B2R802 (cDNA, FLJ93681, highly similar to Homo sapiens small nuclear ribonucleoprotein polypeptide A (SNRPA), mRNA), Homo sapiens

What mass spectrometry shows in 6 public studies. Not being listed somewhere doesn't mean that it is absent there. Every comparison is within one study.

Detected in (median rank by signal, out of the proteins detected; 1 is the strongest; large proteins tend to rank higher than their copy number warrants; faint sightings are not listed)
• T2 cells; no. 900 of 4700 (1 study)
• hTERT-BJ-5ta fibroblasts; no. 670 of 2300 (1 study)
• gingival fibroblasts (Homo sapiens with Human alphaherpesvirus 1); no. 1400 of 5200 (1 study)
• craniopharyngioma; no. 1600 of 5300 (1 study)
• coronary artery smooth muscle cells; no. 1900 of 3600 (2 studies, 1800 to 1900)